PIP4K2A, Phosphatidylinositol 5-phosphate 4-kinase type-2 alpha in Macaca mulatta [F6TM02]

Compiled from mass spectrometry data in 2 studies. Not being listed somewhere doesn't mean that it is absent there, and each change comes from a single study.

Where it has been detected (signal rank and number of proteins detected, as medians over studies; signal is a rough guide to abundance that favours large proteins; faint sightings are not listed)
spleen  rank 800 of 6400 (1 study)
hippocampus  rank 960 of 5800 (1 study)
hypothalamus  rank 990 of 6100 (1 study)
superior temporal gyrus  rank 1200 of 6000 (1 study)
fallopian tube  rank 1300 of 6400 (1 study)
dorsolateral prefrontal cortex  rank 650 of 1100 (1 study)
primary visual cortex  rank 740 of 1200 (1 study)
entorhinal cortex  rank 830 of 1300 (1 study)
frontal pole  rank 1900 of 6000 (1 study)
thymus  rank 2200 of 6800 (1 study)
femoral vein  rank 1600 of 3300 (1 study)
liver  rank 2300 of 4900 (1 study)
carotid artery  rank 2200 of 4500 (1 study)
aortic arch  rank 2500 of 4800 (1 study)
femoral artery  rank 2200 of 3500 (1 study)
lung  rank 3000 of 6200 (1 study)
cecum  rank 3000 of 6500 (1 study)
thyroid gland  rank 3300 of 5000 (1 study)
uterus  rank 3300 of 4800 (1 study)
ileocecum  rank 3500 of 5300 (1 study)
pituitary gland  rank 4400 of 7200 (1 study)
supramarginal gyrus  rank 4200 of 6200 (1 study)